# Endogenous peptides in TPH1-Venus-sorted enterochromaffin cells versus other cells from human duodenal organoids

Organoids grown from human duodenal biopsies were engineered so that the fluorescent protein Venus is co-expressed with TPH1, the tryptophan hydroxylase that makes serotonin in enterochromaffin (EC) cells. After differentiation, fluorescent EC cells and non-fluorescent epithelial cells were separated by flow sorting. Their naturally occurring peptides were extracted without enzymatic digestion, and spectra were assigned to parent proteins. The non-fluorescent group is a mix of the other intestinal epithelial cell types.

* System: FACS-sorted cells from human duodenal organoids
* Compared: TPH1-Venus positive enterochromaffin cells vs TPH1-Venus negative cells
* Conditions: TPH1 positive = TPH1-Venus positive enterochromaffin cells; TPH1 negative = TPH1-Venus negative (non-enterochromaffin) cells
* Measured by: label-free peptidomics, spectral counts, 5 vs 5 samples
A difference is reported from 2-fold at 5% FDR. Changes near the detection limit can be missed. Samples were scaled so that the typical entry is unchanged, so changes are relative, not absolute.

Of 24 proteins tested, 6 were higher and 1 lower in “TPH1 positive” than in “TPH1 negative”.

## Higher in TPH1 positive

| Symbol | Accession | Protein | Factor | Same direction in |
| --- | --- | --- | --- | --- |
| CHGA | P10645 | Chromogranin-A | 47× | 5/5 |
| SST | P61278 | Somatostatin | 16× | 5/5 |
| TFF3 | Q07654 | Trefoil factor 3 | 3.3× | 5/5 |

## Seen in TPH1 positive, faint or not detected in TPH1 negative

| Gene | Accession | Protein | Replicates detected |
| --- | --- | --- | --- |
| SCG2 | P13521 | Secretogranin-2 | 5/5 |
| CHGB | P05060 | Secretogranin-1 | 5/5 |
| PCSK1 | P29120 | Neuroendocrine convertase 1 | 5/5 |

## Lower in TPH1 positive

| Gene name | Accession | Protein | Factor | Same direction in |
| --- | --- | --- | --- | --- |
| KRT8 | P05787 | Keratin, type II cytoskeletal 8 | 4.4× | 5/5 |

Among the peptides enriched in the fluorescent cells are those from secretory-granule proteins: chromogranin A, secretogranins 1 and 2, and the prohormone convertase PC1/3, which cleaves hormone precursors inside those granules. This fits the neuroendocrine identity of EC cells, and the somatostatin peptides agree with the co-expression of SST seen at the RNA level in these cells. Because this is a peptidome, the counts reflect processed peptide fragments rather than total protein amounts.